## Bile acids in the intestinal contents of untreated female mice

Cecal luminal contents were taken from female mice that received no antibiotics and were the untreated reference in a study of how antibiotics reshape gut bile acids. The liver makes primary bile acids, mostly taurine-conjugated cholic and muricholic acids in mice. Gut bacteria deconjugate these and convert them into secondary bile acids such as deoxycholic and lithocholic acid. These compounds matter because they promote or inhibit germination of Clostridioides difficile spores.

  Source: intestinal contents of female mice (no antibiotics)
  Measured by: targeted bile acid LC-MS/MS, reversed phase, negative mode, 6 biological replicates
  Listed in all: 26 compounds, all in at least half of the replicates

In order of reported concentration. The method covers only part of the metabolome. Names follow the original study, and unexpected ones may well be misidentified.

rank	name	seen_in
1	Tauro-beta-muricholic acid	6/6
2	Tauro-alpha-muricholic acid	6/6
3	Taurodeoxycholic acid	6/6
4	Taurocholic acid	6/6
5	Deoxycholic acid	6/6
6	Taurochenodeoxycholic acid	6/6
7	Cholic acid	6/6
8	Isolithocholic acid	6/6
9	beta-Muricholic acid	6/6
10	Ursodeoxycholic acid	6/6
11	Taurohyodeoxycholic acid	6/6
12	3alpha,7alpha,12alpha-Trihydroxycholestanoic acid	6/6
13	Omega-muricholic acid	6/6
14	alpha-Muricholic acid	6/6
15	Lithocholic acid	5/6
16	Hyodeoxycholic acid	6/6
17	Glycocholic acid	6/6
18	Glycolithocholic acid	6/6
19	Chenodeoxycholic acid	6/6
20	Hyocholic acid	6/6
21	Glycochenodeoxycholic acid	6/6
22	Glycohyocholic acid	5/6
23	Taurolithocholic acid	6/6
24	Glycohyodeoxycholic acid	6/6
25	Glycodeoxycholic acid	6/6
26	Glycoursodeoxycholic acid	6/6

Tauro-beta- and tauro-alpha-muricholic acid lead the list, which reflects the mouse liver's preference for muricholic acids and taurine conjugation. Glycine conjugates sit near the bottom. Bacterial products such as deoxycholic, taurodeoxycholic and isolithocholic acid are present at modest levels.